Title: Danio rerio Sodium/potassium-transporting ATPase subunit alpha (atp1a1a.1)

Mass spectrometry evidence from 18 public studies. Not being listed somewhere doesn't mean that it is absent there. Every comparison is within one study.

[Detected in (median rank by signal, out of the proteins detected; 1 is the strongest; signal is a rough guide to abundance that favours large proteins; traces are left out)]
- testis | #44 of 1100 (1 study)
- heart ventricle | #47 of 440 (1 study)
- gastrointestinal tract | #93 of 1700 (1 study)
- liver | #69 of 700 (1 study)
- PAC2 cells | #210 of 6400 (1 study)
- endothelial cells | #140 of 2000 (1 study)
- heart atrium | #95 of 830 (1 study)
- tectum and habenula | #94 of 720 (1 study)
- heart | #120 of 1200 (1 study)
- eye | #210 of 1700 (2 studies, 160 to 260)
- gut | #120 of 480 (1 study)
- telencephalon | #160 of 700 (1 study)
- medulla oblongata | #200 of 580 (1 study)
- larval trunk | #640 of 5700 (1 study)
- sperm | #670 of 4700 (1 study)
- embryo | #530 of 2700 (2 studies, 460 to 590)

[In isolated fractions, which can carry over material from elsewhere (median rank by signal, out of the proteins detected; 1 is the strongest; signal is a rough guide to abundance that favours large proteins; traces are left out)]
- heart ventricle, half-decellularized extracellular matrix | #27 of 370 (1 study)
- heart ventricle, decellularized extracellular matrix | #32 of 360 (1 study)
- retina photoreceptors, outer segments | #150 of 1000 (1 study)
- brain, myelin | #120 of 480 (1 study)
- skeletal muscle, mitochondria | #190 of 1100 (1 study)
- lens, nucleus | #340 of 1500 (1 study)
- lens, cortex | #410 of 1600 (1 study)

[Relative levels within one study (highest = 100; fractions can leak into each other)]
- fractions of heart ventricle: decellularized extracellular matrix 100, half-decellularized extracellular matrix 97, whole 43

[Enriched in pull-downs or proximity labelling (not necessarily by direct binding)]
- fully decellularized vs native whole ventricles, in ventricles of adult zebrafish hearts: 2.1-fold (n=3)
- half-decellularized vs native whole ventricles, in ventricles of adult zebrafish hearts: 2.3-fold (n=3)